## Homo sapiens HUS1 Checkpoint protein HUS1

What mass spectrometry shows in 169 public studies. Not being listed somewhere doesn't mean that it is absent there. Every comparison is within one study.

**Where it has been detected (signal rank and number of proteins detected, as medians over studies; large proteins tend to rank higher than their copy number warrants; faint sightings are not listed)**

mammary xenograft tumor (Homo sapiens with Mus musculus)  rank 1200 of 8100 (1 study)
patient-derived tumoroids  rank 1400 of 6600 (1 study)
Hep3B2.1-7 cells  rank 2100 of 6600 (1 study)
Merkel cell carcinoma xenograft tumor (Homo sapiens with Mus musculus)  rank 3100 of 11000 (1 study)
1321N1 cells  rank 3300 of 11000 (1 study)
SNU-423 cells  rank 2700 of 6600 (1 study)
prostate tumor orthograft (Homo sapiens with Mus musculus)  rank 1800 of 3000 (1 study)
LM3 cells  rank 2600 of 5300 (1 study)
Panc 10.05 cells  rank 2700 of 5500 (1 study)
lymphoma cell lines  rank 3500 of 9100 (1 study)
foreskin fibroblasts  rank 3600 of 9000 (1 study)
NCI-H660 cells  rank 3700 of 9500 (1 study)
THP-1 macrophages  rank 3200 of 7100 (1 study)
GAMG cells  rank 3300 of 7400 (1 study)
MelJuSo cells  rank 3200 of 6700 (1 study)
cervical squamous cell carcinoma cells  rank 3200 of 6300 (1 study)
JeKo-1 cells  rank 3000 of 5500 (1 study)
THP-1 macrophages (Homo sapiens with Vaccinia virus)  rank 3400 of 7200 (1 study)
embryonic stem cells  rank 3900 of 9000 (3 studies, 3900 to 4400)
NCI-H929 cells  rank 3800 of 8500 (1 study)
NCI-H1568 cells  rank 3600 of 7200 (1 study)
SW620 cells  rank 3700 of 7300 (2 studies, 3000 to 4300)
Huh7 cells (Homo sapiens with SARS coronavirus)  rank 3500 of 6500 (1 study)
LNCaP cells  rank 3900 of 7700 (2 studies, 3800 to 4000)
head and neck squamous cell carcinoma tumor  rank 4300 of 9200 (1 study)
MDA-MB-468 cells  rank 4600 of 11000 (1 study)
SW480 cells  rank 3800 of 7400 (4 studies, 3200 to 6000)
AsPC-1 cells  rank 3700 of 6700 (1 study)
PANC-1 cells  rank 3800 of 7200 (4 studies, 2600 to 4600)
SNU-C5 cells (Homo sapiens with Escherichia coli)  rank 4300 of 9100 (1 study)
UM-UC-3 cells  rank 3300 of 5200 (1 study)
melanoma cells  rank 4000 of 7400 (1 study)
SNU-C5 cells  rank 4200 of 8000 (1 study)
naive T cells  rank 3500 of 5400 (1 study)
A549 cells (Homo sapiens with Influenza A virus)  rank 3500 of 5600 (1 study)
A673 cells  rank 3800 of 6300 (1 study)
Huh7 cells  rank 4500 of 9000 (4 studies, 4300 to 4800)
K562 cells  rank 4000 of 7100 (7 studies, 2900 to 5200)
T47D cells  rank 3700 of 5600 (1 study)
MM.1S cells  rank 4100 of 7000 (3 studies, 3500 to 4400)
cancer cell lines  rank 4100 of 6900 (2 studies, 3700 to 4600)
A375 cells  rank 3900 of 6200 (5 studies, 3500 to 5200)
HEK293T cells  rank 4500 of 8500 (7 studies, 2500 to 6600)
HEK293 cells  rank 4400 of 7700 (11 studies, middle half 3200 to 5300)
HFFF-TERT fibroblasts (Homo sapiens with human cytomegalovirus)  rank 3800 of 5800 (1 study)
HUVEC-CS cells  rank 3900 of 5900 (1 study)
HMC3 cells  rank 4600 of 8200 (1 study)
SK-BR-3 cells  rank 3800 of 5600 (1 study)
embryoid bodies  rank 5000 of 9500 (1 study)
MEL202 R625G-DEG cells  rank 4600 of 7900 (1 study)
leukemic stem/progenitor cells  rank 4600 of 7800 (1 study)
Huh7 cells (Homo sapiens with MERS coronavirus)  rank 4300 of 6900 (1 study)
mobilized peripheral blood CD34+ cells  rank 4700 of 8300 (1 study)
BT-474 cells  rank 4600 of 7700 (2 studies, 3600 to 5500)
HCT116 cells  rank 4600 of 7900 (6 studies, 3400 to 5500)
U937 cells  rank 4300 of 6800 (2 studies, 4100 to 4500)
H441 cells  rank 4600 of 7700 (2 studies, 4000 to 5100)
MIA PaCa-2 cells  rank 4300 of 6800 (3 studies, 3200 to 5500)
RKO cells  rank 4500 of 7400 (1 study)
U-87 MG cells  rank 4500 of 7400 (1 study)
iPSC-derived microglia  rank 4200 of 6500 (1 study)
KM12C cells  rank 4300 of 6800 (1 study)
SaOS-2 cells  rank 4400 of 7000 (1 study)
A549 cells  rank 4500 of 7400 (7 studies, 3700 to 5800)
VCaP cells  rank 4400 of 7100 (1 study)
COR-L24 cells  rank 4900 of 8500 (1 study)
GP2d cells  rank 4100 of 6200 (1 study)
SH-SY5Y cells  rank 5100 of 9400 (5 studies, 3600 to 6500)
AML cells  rank 4300 of 6600 (1 study)
Calu-3 cells (Homo sapiens with Severe acute respiratory syndrome coronavirus 2)  rank 4600 of 7400 (1 study)
DLD-1 cells  rank 5000 of 8900 (3 studies, 2500 to 6500)
HT-1080 cells  rank 4400 of 6900 (2 studies, 3300 to 5600)
induced pluripotent stem cells  rank 4800 of 8000 (8 studies, middle half 3900 to 5000)
HAP1 cells  rank 4400 of 6700 (2 studies, 4100 to 4600)
U2OS cells  rank 4800 of 8000 (5 studies, 3800 to 5500)
LPS141 cells  rank 4900 of 8200 (1 study)
MCF7 cells  rank 4900 of 8300 (5 studies, 4200 to 5600)
1BR3-hTERT cells  rank 4700 of 7400 (1 study)
cultured cancer cells  rank 5000 of 8300 (1 study)
A549 cells (Homo sapiens with Simian adenovirus Y25 with Severe acute respiratory syndrome coronavirus 2)  rank 4400 of 6400 (1 study)
mesangial cells  rank 4500 of 6800 (1 study)
fibroblasts (Homo sapiens with human cytomegalovirus)  rank 4500 of 6600 (1 study)
Jurkat cells  rank 4700 of 7100 (6 studies, 3600 to 5100)
K029A cells  rank 4500 of 6600 (1 study)
LS180 cells  rank 5800 of 11000 (1 study)
Ishikawa cells  rank 4600 of 6800 (1 study)
U1 cells (Homo sapiens with Human immunodeficiency virus 1)  rank 4500 of 6400 (1 study)
JJN-3 cells  rank 5100 of 8400 (1 study)
T-ALL cells  rank 4800 of 7500 (1 study)
MV4-11 cells  rank 5000 of 8100 (2 studies, 4100 to 6000)
OECM-1 cells  rank 4600 of 6700 (1 study)
NCI-H1975 cells  rank 5000 of 7900 (1 study)
MFM223 and MDA-MB-231 cells  rank 4700 of 6900 (1 study)
LNCaP AI cells  rank 4600 of 6700 (1 study)
SU.86.86 cells  rank 5000 of 7900 (1 study)
TIG-3 cells  rank 4600 of 6700 (1 study)
prostate cancer cells  rank 5600 of 9600 (1 study)
placenta barrier model  rank 4900 of 7200 (1 study)
HT-29 cells  rank 5600 of 9400 (2 studies)
TT cells  rank 5200 of 8100 (1 study)
MD55A3 cells  rank 5100 of 7700 (1 study)
SW1990 cells  rank 4900 of 7000 (1 study)
D283 Med cells  rank 5700 of 9600 (1 study)
EBC-1 cells  rank 4900 of 7100 (1 study)
urothelial cells (Homo sapiens with BK polyomavirus)  rank 5100 of 7500 (1 study)
SK-MEL-28 cells  rank 6200 of 11000 (1 study)
SK-MEL-2 cells  rank 5300 of 8000 (1 study)
trophectoderm-like cells  rank 5600 of 8600 (1 study)
NCI-H2030 cells  rank 5300 of 7900 (1 study)
fibroblasts  rank 5200 of 7600 (1 study)
HaCaT cells  rank 5700 of 9000 (2 studies, 4900 to 6500)
HepG2 cells  rank 5600 of 8500 (3 studies, 5000 to 6500)
iPSC-derived macrophages  rank 5800 of 9100 (1 study)
ovarian tumor  rank 5800 of 8900 (1 study)
MDA-MB-231 cells  rank 5900 of 9300 (4 studies, 5300 to 6500)
PC-3 cells  rank 5800 of 9000 (1 study)
SK-MEL-147 cells  rank 5500 of 8000 (1 study)
iPSC-derived neurons  rank 5700 of 8200 (2 studies, 5600 to 5800)
BT-20 cells  rank 5600 of 8100 (1 study)
HEK293 Flp-In cells  rank 5800 of 8400 (1 study)
iPSC-derived cardiomyocytes  rank 6800 of 11000 (1 study)

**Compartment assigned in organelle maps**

nucleus  NCI-H1568 cells, NCI-H1975 cells
cytosol  U2OS cells

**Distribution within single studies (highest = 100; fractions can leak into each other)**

PANC-1 cells 100, Panc 10.05 cells 94, MIA PaCa-2 cells 62, AsPC-1 cells 55, down to SW1990 cells 22
fractions of neural stem cells: cytosol 100, whole 86, nucleus 34

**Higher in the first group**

human iPSC-derived (KOLF2.1J) neurons differentiated for 21 days | HSV-1 (MOI 1, 5 days) vs mock infection | 2.1x (n=3)
human SUM159 breast cancer cells | MZ1-resistant vs parental | 7x (n=4)
human U-2 OS osteosarcoma cells | CPSF6 knockdown vs non-silencing control, both at 32 °C | 1.6x (n=4)

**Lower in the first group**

human 1BR3-hTERT immortalized fibroblasts | 6 Gy irradiation (48 h) vs untreated, in PBRM1 knockout cells | 1.9x (n=2)
human A549 cells | PR8 wild-type influenza A virus infection vs mock | 1.9x (n=6)
human A549 cells | PR8 virus with NS1 F103/M106 infection vs mock | 1.5x (n=6)
human neural stem cells differentiated in culture for 14 days vs human neural stem cells in culture | 14 days of differentiation (PBS) vs undifferentiated | 1.6x (n=3)
human HCT116 cells | indisulam (24 h) vs DMSO | 2.2x (n=6)
proliferative early-passage human IMR90 lung fibroblasts | Inflachromene (5 days) vs untreated | 1.6x (n=3)
proliferative early-passage human IMR90 lung fibroblasts | serum starvation (0.01% FBS, 1 day) vs complete medium | 1.5x (n=3)
H9 human embryonic stem cells differentiating into induced neurons by NGN2 induction | day 4 vs day 0 of neuronal differentiation | 1.3x (n=2)
H9 human embryonic stem cells differentiating into induced neurons by NGN2 induction | day 6 vs day 0 of neuronal differentiation | 1.4x (n=2)
H9 human embryonic stem cells differentiating into induced neurons by NGN2 induction | day 10 vs day 0 of neuronal differentiation | 1.3x (n=2)
human iPSC-derived cells carrying doxycycline-inducible NGN2, cultured feeder-free | day 7 of neuronal induction vs undifferentiated iPSCs | 1.7x (n=3)
human iPSC-derived cells carrying doxycycline-inducible NGN2, cultured feeder-free | day 14 of neuronal induction vs undifferentiated iPSCs | 1.6x (n=3)
human iPSC-derived cardiomyocytes | day 60 vs day 5 of maturation, cTnC D65A mutant | 4.7x (n=3)
human induced pluripotent stem cells differentiated into keratinocytes in culture | day 17 of differentiation vs day 0 | 1.7x (n=5)
human KOLF2.1J iPSCs differentiated into neurons in culture | day 7 of neuronal differentiation vs undifferentiated iPSCs | 1.7x (n=5)
human KOLF2.1J iPSCs differentiated into neurons in culture | day 10 of neuronal differentiation vs undifferentiated iPSCs | 2.8x (n=5)
human KOLF2.1J iPSCs differentiated into neurons in culture | day 14 of neuronal differentiation vs undifferentiated iPSCs | 2.7x (n=5)
human KOLF2.1J iPSCs differentiated into neurons in culture | day 21 of neuronal differentiation vs undifferentiated iPSCs | 2.8x (n=5)
human Ff-I01 iPSCs differentiated into hepatocyte-like cells in 2D culture | day 11 of differentiation vs day 0 iPSCs | 1.5x (n=3)
human Ff-I01 iPSCs differentiated into hepatocyte-like cells in 2D culture | day 13 of differentiation vs day 0 iPSCs | 2x (n=3)
human Ff-I01 iPSCs differentiated into hepatocyte-like cells in 2D culture | day 17 of differentiation vs day 0 iPSCs | 3x (n=2)
human Ff-I01 iPSCs differentiated into hepatocyte-like cells in 2D culture | day 21 of differentiation vs day 0 iPSCs | 1.5x (n=3)
human K029A melanoma cells | pitavastatin (24 h) vs DMSO, in BRAF-inhibitor resistant cells | 1.3x (n=3)
human MDA-MB-231 breast cancer cells | palbociclib (7 days) vs DMSO, in serum-containing medium | 1.5x (n=2)
human MDA-MB-231 breast cancer cells | palbociclib (7 days) vs DMSO, serum-free medium for the last 24 h | 1.3x (n=3)
human ReNcell neural stem cells differentiated into neurons | day 3 vs day 0 of neuronal induction, 2D culture | 1.8x (n=2)
human ReNcell neural stem cells differentiated into neurons | day 8 vs day 0 of neuronal induction, 2D culture | 1.9x (n=2)
human ReNcell neural stem cells differentiated into neurons | day 18 vs day 0 of neuronal induction, 2D culture | 1.9x (n=2)
human SH-SY5Y neuroblastoma cells | differentiation for 10 days vs undifferentiated, wild type | 1.6x (n=3)

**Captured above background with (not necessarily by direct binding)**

anti-AGT immunoprecipitates from human HEK293 cells | AGT-Mi-expressing cells vs untransfected cells, anti-AGT pull-down | 2.6x (n=3)
anti-FLAG pull-downs from human HEK293T cells | FLAG-USP19 pull-down vs FLAG-MXRA8 pull-down | 2.8x (n=4)
anti-FLAG pull-downs from human MDA-MB-231 cells | Flag-UBL3 pull-down vs Flag empty vector | quantified only in Flag-UBL3 (n=3)

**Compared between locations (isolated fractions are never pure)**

Homo sapiens CD4+ T cells | nucleus vs cytosol, resting cells | 2x lower (n=3)
Homo sapiens CD4+ T cells | membrane/organelle fraction vs cytosol, resting cells | 1.4x lower (n=3)
Homo sapiens | HLE cells vs PH5CH hepatocytes | 1.6x lower (n=3)
human neural stem cells | nucleus vs cytosol | 3x lower (n=4)